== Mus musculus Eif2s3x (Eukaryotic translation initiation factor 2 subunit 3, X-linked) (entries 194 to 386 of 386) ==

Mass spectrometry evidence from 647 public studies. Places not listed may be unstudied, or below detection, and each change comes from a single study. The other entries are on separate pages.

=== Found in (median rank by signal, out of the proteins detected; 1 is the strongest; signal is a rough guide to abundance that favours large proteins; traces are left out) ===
lymph node fibroblastic reticular cells; no. 790 of 2800 (1 study)
nucleus pulposus; no. 1000 of 4300 (1 study)
kidney; no. 1100 of 5500 (20 studies, middle half 840 to 1600)
colon secretory progenitor cells; no. 520 of 1100 (1 study)
brown adipose tissue; no. 1000 of 4500 (6 studies, 820 to 2400)
microglia; no. 1200 of 6000 (9 studies, middle half 720 to 1300)
forepaw; no. 920 of 3500 (1 study)
pulmonary artery smooth muscle cells; no. 740 of 2200 (1 study)
cerebral cortex; no. 1200 of 5400 (12 studies, middle half 1100 to 1400)
testis; no. 1300 of 5900 (7 studies, 570 to 3500)
brainstem; no. 960 of 3300 (1 study)
skeletal muscle; no. 1000 of 3600 (11 studies, middle half 960 to 1100)
heart; no. 1100 of 4000 (30 studies, middle half 940 to 1400)
flexor digitorum brevis muscle; no. 690 of 1700 (1 study)
sciatic nerve; no. 1100 of 4500 (5 studies, 620 to 2300)
aorta; no. 1100 of 4000 (4 studies, 670 to 2000)
thymus; no. 1500 of 7800 (3 studies, 400 to 1600)
subcutaneous adipose tissue; no. 1400 of 6200 (2 studies, 810 to 1900)
left ventricle; no. 1200 of 4800 (5 studies, 810 to 1300)
extensor digitorum longus muscle; no. 710 of 1600 (1 study)
colon tuft cells; no. 510 of 830 (1 study)
thalamus; no. 1700 of 8800 (1 study)
gastrocnemius muscle; no. 1000 of 3400 (5 studies, 580 to 1800)
tibialis anterior muscle; no. 800 of 2000 (3 studies, 490 to 890)
kidney (Mus musculus with Mouse kidney parvovirus); no. 830 of 2100 (1 study)
astrocytes; no. 1500 of 6800 (2 studies, 1500 to 1600)
spinal cord; no. 1100 of 3400 (4 studies, 980 to 1900)
cardiac endothelial cells; no. 860 of 2100 (1 study)
soleus muscle; no. 1100 of 3500 (4 studies, 750 to 1200)
nucleus accumbens; no. 1400 of 5400 (1 study)
skeletal muscle endothelial cells; no. 550 of 810 (1 study)
brain endothelial cells; no. 1400 of 4900 (4 studies, 1200 to 1600)
hypothalamus; no. 1600 of 6200 (6 studies, 1200 to 2200)
hippocampus; no. 1300 of 4500 (34 studies, middle half 1100 to 1800)
lung endothelial cells; no. 600 of 900 (1 study)
brain; no. 1400 of 5100 (31 studies, middle half 1200 to 1700)
glomerulus; no. 1300 of 4100 (4 studies, 600 to 1500)
cone photoreceptors; no. 700 of 1100 (1 study)
blood plasma; no. 1000 of 2400 (1 study)
visceral adipose tissue; no. 1700 of 6300 (2 studies, 790 to 2600)
skeletal muscle fibers; no. 860 of 1700 (2 studies, 840 to 880)
superior mesenteric artery; no. 1100 of 2400 (1 study)
glomeruli; no. 2200 of 9700 (1 study)
primary hepatocytes; no. 1600 of 4900 (2 studies, 770 to 2400)
cortex; no. 1500 of 4200 (3 studies, 770 to 4400)
rectus femoris muscle; no. 1200 of 2700 (1 study)
subcutaneous white adipose tissue; no. 1800 of 5900 (2 studies, 1100 to 2500)
type II pneumocytes; no. 930 of 1600 (1 study)
striatum; no. 1800 of 5400 (6 studies, 1200 to 3100)
hippocampal CA pyramidal cell layer; no. 1500 of 3800 (1 study)
quadriceps muscle; no. 1600 of 4200 (2 studies, 1300 to 1900)
dentate gyrus; no. 1500 of 3800 (2 studies)
hepatocytes; no. 1800 of 5300 (4 studies, 890 to 2600)
sperm; no. 1700 of 4600 (2 studies, 1600 to 1800)
midbrain; no. 1800 of 5100 (1 study)
kidney tubules; no. 2000 of 6100 (2 studies, 2000 to 2100)
dentate gyrus granule cell layer; no. 1600 of 3700 (1 study)
macrophages; no. 1900 of 5500 (2 studies, 1900 to 2000)
olfactory bulb; no. 1500 of 3200 (2 studies)
NSC-34 cells; no. 2200 of 6300 (1 study)
peripheral nerve; no. 1500 of 2900 (1 study)
reticulocytes; no. 1300 of 2000 (1 study)
frontal cortex; no. 2000 of 4200 (1 study)
heart infarct border zone; no. 1600 of 2900 (1 study)
corpus callosum; no. 2400 of 5100 (2 studies, 1800 to 3000)
N9 microglia; no. 2700 of 6300 (1 study)
cortical astrocytes; no. 2700 of 6500 (1 study)
spermatogonia; no. 2600 of 5900 (2 studies, 2200 to 3000)
spermatocytes; no. 3500 of 7000 (1 study)
round spermatids; no. 3700 of 6100 (2 studies, 2500 to 4800)
mammary xenograft tumor (Homo sapiens with Mus musculus); no. 5200 of 8100 (1 study)

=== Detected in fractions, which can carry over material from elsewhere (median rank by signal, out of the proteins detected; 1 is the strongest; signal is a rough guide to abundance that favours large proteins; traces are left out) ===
embryonic stem cells, nuclear extract; no. 120 of 3200 (2 studies, 56 to 190)
embryonic stem cells, nucleus; no. 160 of 4200 (1 study)
neocortex, 80S ribosomes; no. 130 of 2200 (1 study)
blood plasma, extracellular vesicles; no. 110 of 1500 (1 study)
embryonic stem cells, cytosol; no. 180 of 3300 (1 study)
primary myoblasts, cytoplasm; no. 200 of 3800 (1 study)
stem cells, chromatin; no. 250 of 4300 (1 study)
C2C12 cells, cytoplasm; no. 320 of 6900 (1 study)
liver, extracellular vesicles; no. 140 of 1400 (1 study)
neocortex, polysomes; no. 180 of 2000 (1 study)
bone marrow, cytoplasm; no. 350 of 7300 (1 study)
mesothelial cells, cytosol; no. 220 of 2600 (1 study)
embryonic fibroblasts, membranes; no. 260 of 3700 (1 study)
hepatic stellate cells, cytosol; no. 260 of 3100 (1 study)
macrophages, ribosomes; no. 180 of 1400 (1 study)
retina outer nuclear layer, outer nuclear layer; no. 280 of 3200 (1 study)
lens, membranes; no. 96 of 330 (1 study)
pancreatic cancer cells, culture medium; no. 280 of 2800 (1 study)
embryonic fibroblasts, cytoplasm; no. 240 of 2000 (1 study)
cortical neurons, membranes; no. 250 of 1900 (1 study)
pancreas, soluble fraction; no. 370 of 4000 (1 study)
liver, post-nuclear supernatant; no. 370 of 3800 (1 study)
pancreatic ductal adenocarcinoma cells, integrin adhesion complexes; no. 120 of 420 (1 study)
embryonic stem cells, chromatin; no. 420 of 3900 (4 studies, 300 to 460)
brain endothelial cells, culture medium; no. 320 of 2000 (1 study)
T-cell blasts, exosomes; no. 400 of 3100 (1 study)
retina photoreceptor segments, photoreceptor segments; no. 430 of 3000 (1 study)
testis, 80S ribosomes; no. 300 of 1400 (1 study)
MH-S cells, extracellular vesicles; no. 550 of 4300 (1 study)
GT1-7 cells, light organelle pellet; no. 500 of 3500 (1 study)
hepatocytes, culture medium; no. 310 of 1400 (1 study)
MC3T3-E1 cells, matrix vesicles; no. 360 of 1600 (1 study)
SCLC cells, extracellular vesicles; no. 430 of 2300 (1 study)
cortical cultures, culture medium; no. 450 of 2500 (1 study)
cancer-associated fibroblasts, culture medium; no. 530 of 3400 (1 study)
cortical cultures, culture medium (Mus musculus with Human alphaherpesvirus 1); no. 470 of 2600 (1 study)
4T1 cells, extracellular vesicles; no. 300 of 1100 (1 study)
embryonic stem cells, mitotic chromosomes; no. 510 of 3100 (1 study)
epiblast stem cells, chromatin; no. 580 of 4000 (1 study)
early differentiated embryonic stem cells, chromatin; no. 640 of 4200 (1 study)
liver, cytoplasm; no. 810 of 6600 (1 study)
gonadal white adipocytes, culture medium; no. 850 of 6900 (1 study)
heart left ventricle, soluble fraction; no. 640 of 3800 (1 study)
cerebral cortex, cytosol; no. 930 of 8200 (1 study)
heart, decellularized extracellular matrix; no. 530 of 2600 (1 study)
liver, nucleus; no. 570 of 2800 (1 study)
induced regulatory T cells, cell surface; no. 540 of 2400 (1 study)
hippocampus, cytosol; no. 1000 of 7800 (1 study)
pluripotent stem cells, chromatin; no. 850 of 5600 (1 study)
RAW264.7 cells, phagosomes; no. 600 of 2800 (1 study)
lung, nuclear extract; no. 1000 of 7400 (1 study)
T-cell blasts, T-cell immunological synaptosomes; no. 670 of 3300 (1 study)
frontal cortex, synaptosomes; no. 640 of 3000 (1 study)
C2C12 cells, nucleus; no. 910 of 5800 (1 study)
bone marrow, membranes; no. 1100 of 8500 (1 study)
liver, nuclear extract; no. 1000 of 6500 (1 study)
E0771 LM2 cells, plasma membrane; no. 720 of 3300 (1 study)
intestinal organoids, mitochondria; no. 660 of 2700 (1 study)
brown adipose tissue, mitochondria; no. 840 of 4300 (1 study)
GT1-7 cells, mitochondria; no. 760 of 3400 (1 study)
hepatic stellate cells, membranes; no. 810 of 3900 (1 study)
liver, membranes; no. 850 of 3500 (1 study)
tail tendon, soluble fraction; no. 750 of 2600 (1 study)
brain, nucleus; no. 830 of 3100 (1 study)
brain endothelial cells, extracellular vesicles; no. 1100 of 4900 (1 study)
inferior colliculus, synaptosome-enriched P2 fraction; no. 1100 of 4700 (1 study)
brown adipocytes, mitochondria; no. 920 of 3200 (1 study)
cortical neuron soma, soma; no. 1300 of 5800 (1 study)
cerebral cortex, synaptosomes; no. 1400 of 6400 (2 studies, 920 to 1800)
retina, membranes; no. 1100 of 4200 (1 study)
hippocampus, synaptosomes; no. 1400 of 6400 (2 studies, 960 to 1800)
mesothelial cells, membranes; no. 1100 of 3700 (1 study)
heart, membranes; no. 1300 of 4900 (1 study)
kidney, nuclear extract; no. 1800 of 7200 (1 study)
cerebral cortex, synaptoneurosomes; no. 2300 of 8600 (1 study)

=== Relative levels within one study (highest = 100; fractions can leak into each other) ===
thymus 100, spleen 75, lung 12, kidney 2
BV-2 cells 100, cultured microglia 41, microglia 31
liver 100, kidney 70, brain 52
bone marrow 100, spleen 77, stomach 76, liver 69, down to heart 44
paw skin 100, dorsal root ganglion 73, sciatic nerve 45, dorsal spinal cord 40
fractions of neural stem cells: cytosol 100, whole 57, nucleus 21
fractions of 4T1 cells: 2800 g pellet 100, large extracellular vesicles 51, blebbisomes 27, small extracellular vesicles 22, down to motile vesicles 6

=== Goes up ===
LPS + IL-4 stimulation vs naive — primary B cells from mouse lymph nodes, activated in culture — 1.7x (n=3)
activated vs naive — primary B cells from mouse lymph nodes — 2.1x (n=3)
LPS and IL-4 (24 h) vs naive — CD19+ B cells sorted from lymph nodes of adult C57BL/6 mice — 2.2x (n=3)
anti-CD40 + IL-4 (40 h) vs naive — B cells purified from lymph nodes of adult C57BL/6 mice — 1.9x (n=3)
anti-IgM (40 h) vs naive — B cells purified from lymph nodes of adult C57BL/6 mice — 2x (n=3)
anti-IgM + anti-CD40 (40 h) vs naive — B cells purified from lymph nodes of adult C57BL/6 mice — 2.3x (n=3)
anti-IgM + anti-CD40 + IL-4 (40 h) vs naive — B cells purified from lymph nodes of adult C57BL/6 mice — 2.5x (n=3)
anti-IgM + IL-4 (40 h) vs naive — B cells purified from lymph nodes of adult C57BL/6 mice — 2.1x (n=3)
blastocyst vs full-grown oocyte — blastocysts from C57BL/6J female x PWK/PhJ male mice, cultured in vitro from 8-cell embryos vs full-grown oocytes of C57BL/6J female mice — 1.5x (n=2)
24 h anti-CD3/CD28 activation vs resting, wild type — naive CD4 T cells sorted from lymph nodes of mice — 1.7x (n=3)
CD3/CD28 stimulation for 48 h vs not stimulated, Foxk1 knockout — CD8+ T cells from wild-type mice — 1.8x (n=4)
DSS colitis day 80 vs healthy — decellularized extracellular matrix of colon from mice — 1.9x (n=5)
Bud23 knockout (Mck-Cre) vs Cre-negative littermate control — hearts of 26-day-old Bud23 fl/fl mice — 2.1x (n=3)
heterozygous Chchd10 mutant knock-in vs wild type — heart tissue of mice — 1.4x (n=4)
cardiac-specific Cox10 knockout vs wild type — heart of young mice — 1.4x (n=5)
24 h activation with anti-CD3/CD28 vs resting, young mice — naive CD4+ T cells purified from spleens of mice — 2.2x (n=3)
Pkp2 conditional knockout vs control — right ventricle of mice — 1.3x (n=5)
human aromatase overexpression (AROM+) vs wild type — testis of 11-month-old male mice — 1.5x (n=3)

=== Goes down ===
4 weeks vs 1 week of age — brain of C57BL/6J mice — 1.6x (n=9)
Ndufs4 knockout vs non-targeting control — allograft tumors of mouse melanoma cells grown in C57BL/6 mice — 1.4x (n=4)
tirapazamine-resistant subline (kept in 5 µM tirapazamine) vs parental line — mouse MH22a hepatoma cells — 1.4x (n=3)

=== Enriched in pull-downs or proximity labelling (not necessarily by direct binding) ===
BioID2-CLUH vs GFP-BioID2 — streptavidin pull-downs of biotinylated proteins from embryoid bodies derived from mouse E14 embryonic stem cells — quantified only in EB BioID2-CLUH (n=3)
TurboID pull-down vs general negative control — TurboID streptavidin pull-downs from mouse embryonic fibroblast cells — 2x (n=5)
FLAG-Eif4a2 isoform 1 pull-down vs empty FLAG vector — anti-FLAG pull-downs from Eif4a2-knockout mouse embryonic stem cells — 2.3x (n=3)
gamma1-COP-ultraID pull-down vs Ago2-ultraID pull-down, mock-treated — streptavidin pull-downs from mouse P19 cells expressing gamma1-COP-ultraID vs streptavidin pull-downs from mouse P19 cells expressing ultraID-Ago2 — quantified only in gamma1-COP mock (n=3)
B2 SINE 5' fragment RNA pull-down vs biotin-only pull-down — sciatic nerve axoplasm of mice, pulled down with biotinylated RNA — 2.8x (n=3)
B2 SINE 3' fragment RNA pull-down vs biotin-only pull-down — sciatic nerve axoplasm of mice, pulled down with biotinylated RNA — 2.4x (n=3)

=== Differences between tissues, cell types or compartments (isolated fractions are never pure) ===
MoVes vs small EVs — extracellular vesicles from mouse 4T1 breast cancer cells — 3.1x lower (n=3)
MoVes vs large EVs — extracellular vesicles from mouse 4T1 breast cancer cells — 9.5x lower (n=3)
pericentric heterochromatin vs whole nuclei, brain — Mus musculus brain — 12x lower (n=3)
dorsal spinal cord vs dorsal root ganglia — Mus musculus — 1.8x lower (n=6)
kidney vs brain — Mus musculus — 1.3x higher (n=2)
kidney vs liver, ZT4 — Mus musculus nuclear extract — 2.2x lower (n=3)
kidney vs liver, ZT7 — Mus musculus nuclear extract — 2.5x lower (n=3)
liver vs brain — Mus musculus — 1.9x higher (n=2)
lung vs kidney — Mus musculus — 4.4x higher (n=3)
lung vs liver, ZT7 — Mus musculus nuclear extract — 2.1x lower (n=3)
nucleus vs whole cell input — mouse neural stem cells — 2.6x lower (n=4)
nucleus vs cytosol — mouse neural stem cells — 4.7x lower (n=4)
TIS vs parental cell lysate — Mus musculus T-cell blasts — 3.2x lower (n=3)